## Metabolites in circulating CD8+ T cells from untreated mice bearing orthotopic pancreatic tumors (negative-mode LC-MS)

CD8+ T cells were isolated from the blood of mice carrying orthotopic KPC-derived pancreatic ductal adenocarcinoma tumors that had received no radiation or immunotherapy. Blood was taken by cardiac puncture, red cells were lysed, and CD8+ cells were enriched by negative selection before extraction of polar and lipid-soluble metabolites. These untreated animals serve as the baseline for a study of radiation combined with a PD-1-targeted IL-2 variant immunocytokine.

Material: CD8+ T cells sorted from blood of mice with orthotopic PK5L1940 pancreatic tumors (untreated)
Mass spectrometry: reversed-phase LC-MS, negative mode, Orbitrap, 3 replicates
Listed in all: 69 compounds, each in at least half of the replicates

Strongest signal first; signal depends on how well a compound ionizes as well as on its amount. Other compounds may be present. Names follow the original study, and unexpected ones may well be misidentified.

rank	compound
1	Palmitic acid
2	Glucose
3	Phosphate
4	Stearic acid
5	Linoleic acid
6	FA 18:1
7	Lactic acid
8	Arachidonic acid
9	1,3-Bisphosphoglyceric acid
10	Glutathione
11	Docosahexaenoic acid
12	Citric acid
13	Myristic acid
14	2-Phosphoglyceric acid or 3-Phosphoglyceric acid
15	Capric acid
16	UDP
17	ADP
18	FA 16:1
19	IDP
20	Lauric acid
21	Uric acid
22	Malic acid
23	Dihomo-gamma-linolenic acid
24	Pyrophosphate
25	Succinic acid
26	Ribose
27	Docosapentaenoic acid
28	Hypoxanthine
29	alpha-Linolenic acid
30	Glycolic acid
31	ATP
32	Phosphoenolpyruvic acid
33	Glucose 6-phosphate
34	Glutathione disulfide
35	Glyceraldehyde 3-phosphate or Dihydroxyacetone phosphate
36	Pyruvic acid
37	ADP-ribose
38	Allantoin
39	5-Oxoproline
40	IMP
41	CDP
42	Phosphoethanolamine
43	Glycerol 3-phosphate
44	Thymidine
45	Ribose 1-phosphate
46	EPA
47	Fructose 1,6-bisphosphate
48	FA 14:1
49	GDP
50	Dehydroascorbic acid
51	N-Acetylneuraminic acid
52	Adenine
53	Glucosamine 1-phosphate
54	UDP-N-acetylglucosamine
55	UMP
56	Phosphocreatine
57	UDP-glucose
58	2-Hydroxyglutaric acid or Citramalic acid
59	Glycine
60	Inosine
61	Arabitol
62	Quinolinic acid
63	S-Glutathionylcysteine
64	Pyridoxal
65	Hemin
66	CMP
67	6-Phosphogluconic acid
68	N-Glycolylneuraminic acid
69	Carnosine

Free long-chain fatty acids such as palmitate, stearate, linoleate and oleate rank near the top, alongside glucose, lactate and glycolytic phosphates including 1,3-bisphosphoglycerate and phosphoglycerate. Reduced glutathione is far more abundant than its disulfide, consistent with intact cells. Because the cells came from whole blood after red-cell lysis, some plasma or erythrocyte material such as hemin may carry over.